# 1-Methyladenine

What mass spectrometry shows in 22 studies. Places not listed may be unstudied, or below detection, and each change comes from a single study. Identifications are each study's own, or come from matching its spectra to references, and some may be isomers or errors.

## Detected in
feces (Homo sapiens) | 4 studies
urine (Homo sapiens) | 3 studies
cecal contents (Mus musculus) | 3 studies
colon contents (Mus musculus) | 2 studies
edible part (Allium cepa) | 1 study
edible part (Allium sativum) | 1 study
edible part (Beta vulgaris) | 1 study
MDCK cells (Canis lupus familiaris) | 1 study
edible part (Capsicum annuum) | 1 study
fruit (Eriobotrya japonica) | 1 study
cecal contents (Mus musculus with Clostridioides difficile) | 1 study
feces (Mus musculus) | 1 study
cecum (Mus musculus with Escherichia coli) | 1 study
colon mucosa (Mus musculus) | 1 study
stomach contents (Mus musculus) | 1 study
proximal small intestine contents (Mus musculus) | 1 study
mid small intestine contents (Mus musculus) | 1 study
distal small intestine contents (Mus musculus) | 1 study
blood serum (Mus musculus) | 1 study
edible part (Musa acuminata) | 1 study
edible part (Ocimum basilicum) | 1 study
rumen fluid (Ovis aries) | 1 study
edible part (Phaseolus vulgaris) | 1 study
fruit (Phoenix dactylifera) | 1 study
blood plasma (Rattus norvegicus) | 1 study
leaf (Sisymbrium officinale) | 1 study
edible part (Solanum lycopersicum) | 1 study
edible part (Solanum tuberosum) | 1 study
edible part (Spinacia oleracea) | 1 study
edible part (Zea mays) | 1 study
feces (microbial community with Homo sapiens) | 1 study

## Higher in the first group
serum of adult mice after cecal ligation and puncture vs serum of adult mice after sham surgery; cecal ligation and puncture vs sham surgery, both gavaged with 13C-serine: 99-fold (n=4)

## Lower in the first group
cecal content of cefoperazone-treated adult C57BL/6 mice; 30 h after C. difficile challenge vs before challenge: 2.5-fold (n=7)
luminal contents of the distal small intestine of C57BL/6 mice; amoxicillin vs vehicle: 5.2-fold (n=6)
stool of people with primary Clostridioides difficile infection; week 2 vs week 1 after diagnosis: 2.8-fold (n=46)
stool of people with primary Clostridioides difficile infection; week 4 vs week 1 after diagnosis: 4.3-fold (n=36)
human feces; colorectal adenoma vs healthy controls: 1.8-fold (n=30)
luminal contents of the mid small intestine of C57BL/6 mice; amoxicillin vs vehicle: 8.3-fold (n=6)
luminal contents of the proximal small intestine of C57BL/6 mice; amoxicillin vs vehicle: 4.3-fold (n=6)